# Perfluorooctanoic acid

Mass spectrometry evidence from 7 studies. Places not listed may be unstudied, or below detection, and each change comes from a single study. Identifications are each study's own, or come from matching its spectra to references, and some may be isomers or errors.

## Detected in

* blood plasma (Homo sapiens)	7 studies
* blood serum (Homo sapiens)	1 study
* blood serum (Homo sapiens with Plasmodium falciparum)	1 study